Protein content of whole cyprid larvae of the striped barnacle Amphibalanus amphitrite (rows 1–306 of 3370)

Cyprids are the final, non-feeding larval stage of barnacles; they explore surfaces and then settle and metamorphose into sessile juveniles. Here untreated whole cyprids of the fouling barnacle Amphibalanus amphitrite were digested and analysed by label-free mass spectrometry, with proteins identified against the species' predicted protein set.

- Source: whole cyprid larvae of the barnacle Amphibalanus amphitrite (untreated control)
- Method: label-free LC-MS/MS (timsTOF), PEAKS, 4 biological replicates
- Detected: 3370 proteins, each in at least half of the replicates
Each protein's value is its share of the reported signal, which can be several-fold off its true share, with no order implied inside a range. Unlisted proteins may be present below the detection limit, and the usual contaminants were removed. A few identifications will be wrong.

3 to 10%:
XP_043215081.1 (uncharacterized protein LOC122378277); XP_043227386.1 (actin muscle).

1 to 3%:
XP_043200256.1 (eukaryotic translation elongation factor 2-like); XP_043205706.1 (ATP synthase subunit alpha mitochondrial-like); XP_043212219.1 (histone H2B); XP_043219143.1 (ATP synthase subunit beta mitochondrial); XP_043226314.1 (elongation factor 1-alpha); XP_043228550.1 (enolase-like isoform X3); XP_043229815.1 (histone H4); XP_043231592.1 (elastin-like).

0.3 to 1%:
XP_043188085.1 (endochitinase-like); XP_043190041.1 (malate dehydrogenase mitochondrial-like); XP_043190984.1 (vitellogenin-like isoform X1); XP_043193442.1 (RNA-binding protein squid-like isoform X7); XP_043193860.1 (vigilin-like); XP_043195538.1 (40S ribosomal protein S18-like); XP_043198674.1 (glutamate dehydrogenase mitochondrial-like isoform X1); XP_043198677.1 (glutamate dehydrogenase mitochondrial-like isoform X4); XP_043198679.1 (glutamate dehydrogenase mitochondrial-like isoform X6); XP_043198824.1 (polyubiquitin-C-like isoform X2); XP_043198887.1 (60S ribosomal protein L4-like); XP_043202089.1 (40S ribosomal protein S3-like); XP_043202707.1 (peptidyl-prolyl cis-trans isomerase-like); XP_043205313.1 (arginine kinase Scy s 2-like isoform X1); XP_043205315.1 (arginine kinase Scy s 2-like isoform X3); XP_043207544.1 (uncharacterized protein LOC122373491).
XP_043207737.1 (DNA-directed RNA polymerase II subunit rpb1-like isoform X2); XP_043207786.1 (phenoloxidase-activating factor 2-like); XP_043209286.1 (heat shock 70 kDa protein cognate 4); XP_043211175.1 (uncharacterized protein LOC122375746); XP_043212618.1 (cuticle protein 16.5-like); XP_043215078.1 (40S ribosomal protein S8-like); XP_043215976.1 (protein disulfide-isomerase A3-like); XP_043219850.1 (stress-70 protein mitochondrial-like); XP_043220201.1 (elongation factor 1-gamma-like); XP_043220796.1 (isocitrate dehydrogenase); XP_043223800.1 (staphylococcal nuclease domain-containing protein 1-like); XP_043224881.1 (heat shock protein 60A-like); XP_043228319.1 (14-3-3 protein zeta); XP_043229639.1 (profilin-like); XP_043230330.1 (40S ribosomal protein S3a-like); XP_043231309.1 (probable citrate synthase 2 mitochondrial).
XP_043232658.1 (uncharacterized protein LOC122386964); XP_043233846.1 (probable chitinase 10 isoform X2); XP_043233853.1 (malate dehydrogenase cytoplasmic-like); XP_043234267.1 (trifunctional enzyme subunit alpha mitochondrial-like isoform X2); XP_043235539.1 (V-type proton ATPase catalytic subunit A); XP_043235883.1 (40S ribosomal protein S17-like); XP_043236053.1 (myosin regulatory light chain 2-like); XP_043236263.1 (60S acidic ribosomal protein P0-like); XP_043240763.1 (endoplasmic reticulum chaperone BiP-like); XP_043240973.1 (uncharacterized protein LOC122391269 isoform X2); XP_043240977.1 (uncharacterized protein LOC122391269 isoform X6); XP_043240993.1 (uncharacterized protein LOC122391271 isoform X15); XP_043241034.1 (arginine kinase Scy p 2.0101); XP_043242993.1 (prophage side tail fiber protein homolog StfR-like isoform X2); XP_043245310.1 (uncharacterized protein LOC122393413); XP_043246885.1 (guanine nucleotide-binding protein subunit beta-2-like 1).
XP_043246981.1 (polyubiquitin-C isoform X2); XP_043247327.1 (actin clone 403).

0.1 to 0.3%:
XP_043188134.1 (ATP synthase subunit d mitochondrial-like); XP_043188610.1 (2-iminobutanoate/2-iminopropanoate deaminase-like); XP_043189073.1 (V-type proton ATPase subunit E-like); XP_043189195.1 (uncharacterized protein LOC122363714); XP_043189215.1 (peroxiredoxin 1-like isoform X1); XP_043189227.1 (peroxiredoxin 1-like isoform X2); XP_043189228.1 (uncharacterized protein LOC122363723); XP_043190223.1 (endoplasmin homolog); XP_043190903.1 (aldo-keto reductase family 1 member B1-like); XP_043192356.1 (uncharacterized protein LOC122365302); XP_043192423.1 (60S ribosomal protein L23a-like); XP_043192954.1 (60S ribosomal protein L36-like); XP_043193355.1 (murinoglobulin-2-like isoform X3); XP_043193671.1 (60S ribosomal protein L11 isoform X2); XP_043193713.1 (sodium/calcium exchanger regulatory protein 1-like); XP_043194128.1 (60S ribosomal protein L19-like); XP_043194877.1 (uncharacterized protein LOC122366557); XP_043195798.1 (glutathione S-transferase 1-like); XP_043195842.1 (lysosomal aspartic protease-like); XP_043196860.1 (prion-like-(Q/N-rich) domain-bearing protein 25); XP_043197186.1 (40S ribosomal protein SA-like); XP_043197508.1 (calreticulin-like).
XP_043198330.1 (ATP-citrate synthase-like); XP_043199013.1 (sodium/calcium exchanger regulatory protein 1-like); XP_043199592.1 (very long-chain specific acyl-CoA dehydrogenase mitochondrial-like); XP_043200065.1 (T-complex protein 1 subunit eta-like); XP_043200798.1 (histone H2A-like); XP_043200892.1 (ferritin subunit-like); XP_043201116.1 (T-complex protein 1 subunit zeta-like); XP_043201304.1 (60S acidic ribosomal protein P2-like); XP_043201880.1 (polyadenylate-binding protein 1-like); XP_043202363.1 (heterogeneous nuclear ribonucleoprotein H2-like isoform X2); XP_043202379.1 (40S ribosomal protein S6-like); XP_043205106.1 (failed axon connections-like); XP_043205126.1 (60S ribosomal protein L10a-like isoform X1); XP_043205926.1 (annexin A5-like); XP_043206942.1 (peptidyl-prolyl cis-trans isomerase 5-like); XP_043207533.1 (troponin C); XP_043208225.1 (translocon-associated protein subunit beta-like); XP_043208445.1 (histone H1-like); XP_043208502.1 (far upstream element-binding protein 2-like isoform X4); XP_043209413.1 (hrp65 protein-like); XP_043209961.1 (paramyosin long form-like); XP_043210663.1 (uncharacterized protein LOC122375373).
XP_043210815.1 (40S ribosomal protein S12-like); XP_043211174.1 (uncharacterized protein LOC122375745); XP_043211291.1 (histone H2A); XP_043213118.1 (peptidyl-prolyl cis-trans isomerase A1-like); XP_043213927.1 (pyruvate dehydrogenase E1 component subunit alpha mitochondrial-like); XP_043214102.1 (transitional endoplasmic reticulum ATPase); XP_043214190.1 (40S ribosomal protein S20-like); XP_043214989.1 (cytochrome b-c1 complex subunit 2 mitochondrial-like); XP_043215170.1 (40S ribosomal protein S15-like isoform X7); XP_043216261.1 (cytochrome c1 heme protein mitochondrial-like); XP_043217032.1 (60S ribosomal protein L5-like); XP_043217873.1 (60S ribosomal protein L3-like isoform X1); XP_043218342.1 (uncharacterized protein LOC122379855); XP_043218555.1 (LIM and SH3 domain protein 1-like isoform X2); XP_043218639.1 (succinate--CoA ligase); XP_043221118.1 (3-ketoacyl-CoA thiolase mitochondrial-like); XP_043221271.1 (cofilin/actin-depolymerizing factor homolog); XP_043222042.1 (transketolase-like isoform X2); XP_043222315.1 (60S ribosomal protein L9-like); XP_043223028.1 (proliferation-associated protein 2G4-like); XP_043223030.1 (ATP synthase subunit b mitochondrial-like); XP_043223377.1 (cytosolic non-specific dipeptidase-like isoform X2).
XP_043223930.1 (40S ribosomal protein S25-like isoform X1); XP_043224905.1 (rab GDP dissociation inhibitor alpha-like); XP_043224946.1 (putative acyl-coenzyme A oxidase 3.2 peroxisomal); XP_043225659.1 (lamin-C-like); XP_043226534.1 (glutathione S-transferase Mu 5-like isoform X1); XP_043226560.1 (40S ribosomal protein S4-like isoform X2); XP_043226714.1 (40S ribosomal protein S11-like); XP_043226927.1 (glucose-6-phosphate isomerase-like isoform X1); XP_043227196.1 (ubiquitin-like modifier-activating enzyme 1 isoform X1); XP_043227201.1 (ubiquitin-like modifier-activating enzyme 1 isoform X3); XP_043227268.1 (40S ribosomal protein S16); XP_043227678.1 (muscle LIM protein Mlp84B-like isoform X1); XP_043227681.1 (muscle LIM protein Mlp84B-like isoform X2); XP_043228077.1 (40S ribosomal protein S7-like); XP_043229108.1 (glycylpeptide N-tetradecanoyltransferase 2-like isoform X2); XP_043229399.1 (60S ribosomal protein L21-like); XP_043229637.1 (ATP-dependent RNA helicase eIF4A-like); XP_043230372.1 (stress-induced-phosphoprotein 1-like); XP_043230411.1 (major vault protein-like isoform X7); XP_043230754.1 (inorganic pyrophosphatase-like isoform X1); XP_043231452.1 (60S ribosomal protein L6-like); XP_043231680.1 (twitchin-like isoform X32).
XP_043231756.1 (twitchin-like isoform X39); XP_043231894.1 (NADH-ubiquinone oxidoreductase 75 kDa subunit mitochondrial-like); XP_043232541.1 (voltage-dependent anion-selective channel-like); XP_043232674.1 (phosphoglycerate mutase 2-like); XP_043232686.1 (nascent polypeptide-associated complex subunit alpha-like); XP_043232697.1 (pyruvate carboxylase mitochondrial-like isoform X2); XP_043232705.1 (transaldolase-like); XP_043232777.1 (elongation factor 1-beta-like); XP_043232865.1 (sodium/potassium-transporting ATPase subunit alpha-like isoform X1); XP_043232976.1 (heterogeneous nuclear ribonucleoprotein Q-like isoform X2); XP_043232980.1 (T-complex protein 1 subunit gamma-like); XP_043233451.1 (60S ribosomal protein L31-like isoform X2); XP_043233952.1 (ADP ATP carrier protein-like); XP_043234696.1 (high mobility group protein DSP1-like); XP_043234965.1 (probable methylmalonate-semialdehyde dehydrogenase [acylating] mitochondrial isoform X2); XP_043235472.1 (gelsolin cytoplasmic-like isoform X8); XP_043236082.1 (succinate--CoA ligase); XP_043236488.1 (cofilin/actin-depolymerizing factor homolog); XP_043236696.1 (translationally-controlled tumor protein homolog); XP_043237627.1 (elongation factor 1-delta-like); XP_043237735.1 (twitchin-like isoform X5); XP_043237805.1 (twitchin-like isoform X14).
XP_043237856.1 (cuticle protein 7-like); XP_043238792.1 (fructose-1 6-bisphosphatase 1-like isoform X2); XP_043239359.1 (dipeptidyl peptidase 3-like isoform X3); XP_043239456.1 (phosphoenolpyruvate carboxykinase cytosolic); XP_043240214.1 (60S ribosomal protein L12-like); XP_043240576.1 (myophilin-like); XP_043240716.1 (histone H1-like); XP_043240777.1 (40S ribosomal protein S19-like isoform X1); XP_043241065.1 (60S ribosomal protein L7-like); XP_043241284.1 (60S ribosomal protein L17-like isoform X1); XP_043242397.1 (heat shock 70 kDa protein 4-like isoform X2); XP_043242431.1 (THO complex subunit 4-like); XP_043242440.1 (uncharacterized protein LOC122392035 isoform X38); XP_043242904.1 (V-type proton ATPase subunit B); XP_043243225.1 (carbonic anhydrase 13-like isoform X4); XP_043243790.1 (cytochrome c oxidase subunit 4 isoform 1 mitochondrial-like isoform X2); XP_043244048.1 (high mobility group protein DSP1-like); XP_043245158.1 (triosephosphate isomerase-like); XP_043245511.1 (40S ribosomal protein S14a); XP_043245834.1 (cytochrome c oxidase subunit 5A mitochondrial-like); XP_043245899.1 (heat shock protein 83-like); XP_043245943.1 (tubulin beta chain-like).
XP_043246021.1 (procathepsin L-like); XP_043246042.1 (heterogeneous nuclear ribonucleoprotein R-like isoform X2); XP_043247239.1 (60S ribosomal protein L24-like); XP_043247497.1 (aspartate aminotransferase cytoplasmic-like partial).

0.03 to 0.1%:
XP_043189794.1 (cuticle protein-like isoform X1); XP_043190433.1 (plastin-1-like isoform X1); XP_043190434.1 (plastin-1-like isoform X2); XP_043190622.1 (succinate dehydrogenase [ubiquinone] flavoprotein subunit mitochondrial-like isoform X1); XP_043191067.1 (troponin I-like isoform X11); XP_043191296.1 (2-oxoglutarate dehydrogenase mitochondrial-like isoform X4); XP_043191694.1 (EH domain-containing protein 3-like); XP_043192929.1 (26S proteasome regulatory subunit 6A-B isoform X1); XP_043193876.1 (sodium/calcium exchanger regulatory protein 1-like); XP_043194203.1 (ADP-ribosylation factor 1); XP_043194952.1 (60S ribosomal protein L13-like); XP_043196406.1 (6-phosphogluconate dehydrogenase decarboxylating-like isoform X2); XP_043196947.1 (heterogeneous nuclear ribonucleoprotein A1 A2/B1 homolog isoform X2); XP_043197820.1 (enoyl-CoA delta isomerase 2-like isoform X2); XP_043198875.1 (long-chain specific acyl-CoA dehydrogenase mitochondrial-like); XP_043199203.1 (pyruvate kinase-like); XP_043199394.1 (alpha-aminoadipic semialdehyde dehydrogenase-like); XP_043200493.1 (serine-threonine kinase receptor-associated protein-like); XP_043201375.1 (translocon-associated protein subunit delta-like); XP_043201698.1 (uncharacterized protein LOC122370294); XP_043201974.1 (late histone H1-like); XP_043203286.1 (annexin A8-like protein 1); XP_043204064.1 (cuticle protein CP14.6-like); XP_043205323.1 (D-2-hydroxyglutarate dehydrogenase mitochondrial-like).
XP_043205733.1 (myosin heavy chain muscle-like isoform X19); XP_043207231.1 (xylose isomerase-like); XP_043207488.1 (ATP-dependent RNA helicase DDX3X-like isoform X2); XP_043207503.1 (60S ribosomal protein L8-like); XP_043207668.1 (general transcriptional corepressor trfA-like); XP_043207738.1 (uncharacterized protein LOC122373585); XP_043208970.1 (coatomer subunit delta-like); XP_043208982.1 (cystathionine gamma-lyase-like isoform X2); XP_043210135.1 (protein no-on-transient A-like isoform X2); XP_043210558.1 (translocon-associated protein subunit alpha-like); XP_043212250.1 (putative ATP synthase subunit f mitochondrial); XP_043212383.1 (40S ribosomal protein S2-like); XP_043212905.1 (NAD(P) transhydrogenase mitochondrial-like); XP_043214790.1 (NADH dehydrogenase [ubiquinone] 1 alpha subcomplex subunit 9 mitochondrial-like); XP_043215619.1 (glyceraldehyde-3-phosphate dehydrogenase 2-like); XP_043216569.1 (alanine aminotransferase 1-like isoform X1); XP_043217629.1 (cytochrome c); XP_043217879.1 (spectrin alpha chain-like); XP_043218344.1 (60S ribosomal protein L32-like); XP_043219560.1 (T-complex protein 1 subunit beta-like); XP_043219716.1 (succinate dehydrogenase [ubiquinone] iron-sulfur subunit mitochondrial-like isoform X1); XP_043220949.1 (cystathionine gamma-lyase-like isoform X2); XP_043221290.1 (alpha-soluble NSF attachment protein-like isoform X1); XP_043223046.1 (60S ribosomal protein L22-like).
XP_043223513.1 (uncharacterized protein LOC122382355 isoform X2); XP_043223752.1 (ATP synthase subunit gamma mitochondrial-like isoform X1); XP_043224188.1 (glutathione S-transferase class-mu 26 kDa isozyme 47-like); XP_043224410.1 (upstream activation factor subunit spp27-like); XP_043224422.1 (myelin expression factor 2-like isoform X2); XP_043224504.1 (thioredoxin-like); XP_043224583.1 (protein hu-li tai shao-like isoform X2); XP_043225265.1 (T-complex protein 1 subunit alpha-like); XP_043225413.1 (tubulin alpha-3 chain-like); XP_043225687.1 (heterogeneous nuclear ribonucleoprotein K-like isoform X2); XP_043225757.1 (la protein homolog); XP_043227081.1 (protein transport protein Sec61 subunit beta-like); XP_043227578.1 (26S proteasome regulatory subunit 10B); XP_043229205.1 (eukaryotic translation initiation factor 3 subunit D-like isoform X1); XP_043230188.1 (26S proteasome regulatory subunit 7-like); XP_043230618.1 (small glutamine-rich tetratricopeptide repeat-containing protein alpha-like); XP_043231138.1 (uncharacterized protein LOC122386216); XP_043231603.1 (acetyl-CoA acetyltransferase B mitochondrial-like isoform X4); XP_043231735.1 (endocuticle structural glycoprotein SgAbd-1-like); XP_043232635.1 (dihydrolipoyl dehydrogenase mitochondrial-like); XP_043232733.1 (cytoplasmic aconitate hydratase-like); XP_043232935.1 (adenylate kinase-like isoform X2); XP_043233169.1 (26S proteasome regulatory subunit 6B); XP_043233537.1 (hydroxysteroid dehydrogenase-like protein 2).
XP_043234106.1 (cuticle protein 7-like); XP_043234230.1 (T-complex protein 1 subunit epsilon-like); XP_043234846.1 (xylose isomerase-like); XP_043235400.1 (60S acidic ribosomal protein P1-like); XP_043235527.1 (glucosamine-6-phosphate isomerase 1-like isoform X3); XP_043236038.1 (thioredoxin-like protein 1); XP_043236041.1 (40S ribosomal protein S27); XP_043237442.1 (heat shock protein beta-6-like isoform X2); XP_043237612.1 (calcyphosin-like protein); XP_043237977.1 (D-2-hydroxyglutarate dehydrogenase mitochondrial-like); XP_043238065.1 (isocitrate dehydrogenase); XP_043238203.1 (heat shock protein 70 B2-like); XP_043238347.1 (succinate--CoA ligase); XP_043238531.1 (60S ribosomal protein L27a-like); XP_043238721.1 (heterogeneous nuclear ribonucleoprotein U-like protein 1 isoform X2); XP_043238765.1 (T-complex protein 1 subunit alpha-like); XP_043239076.1 (far upstream element-binding protein 1-like isoform X4); XP_043239734.1 (T-complex protein 1 subunit delta-like isoform X1); XP_043240128.1 (RNA-binding protein 4.1-like isoform X2); XP_043240291.1 (vitellogenin-3-like); XP_043240514.1 (cuticle protein 10.6-like); XP_043240748.1 (chitooligosaccharidolytic beta-N-acetylglucosaminidase-like); XP_043241127.1 (peroxiredoxin-4-like isoform X1); XP_043241560.1 (pyruvate dehydrogenase E1 component subunit beta mitochondrial-like).
XP_043241875.1 (D-2-hydroxyglutarate dehydrogenase mitochondrial-like); XP_043241960.1 (probable isocitrate dehydrogenase); XP_043242154.1 (60S ribosomal protein L27-like); XP_043242442.1 (uncharacterized protein LOC122392035 isoform X40); XP_043243121.1 (T-complex protein 1 subunit theta-like); XP_043243730.1 (NADH dehydrogenase [ubiquinone] 1 alpha subcomplex subunit 10 mitochondrial-like); XP_043244192.1 (tubulin beta chain-like); XP_043245434.1 (NADH dehydrogenase [ubiquinone] flavoprotein 2 mitochondrial-like); XP_043245933.1 (heterogeneous nuclear ribonucleoprotein U-like protein 1); XP_043246383.1 (Y-box factor homolog isoform X2); XP_043246392.1 (prohibitin-2-like); XP_043246807.1 (60S ribosomal protein L10-like isoform X1); XP_043247394.1 (poly(rC)-binding protein 3-like isoform X4); XP_043247715.1 (peroxiredoxin-6-like isoform X2).

The most abundant proteins are the expected ones for a small, active crustacean larva: muscle actin, elongation factors, mitochondrial ATP synthase subunits, histones and arginine kinase, the invertebrate phosphagen kinase that buffers ATP in muscle. Vitellogenin-like yolk protein and cuticle proteins also rank high, fitting a non-feeding larva that lives on stored reserves and carries a chitinous cuticle. Several of the top-ranked proteins are still unnamed predicted barnacle proteins.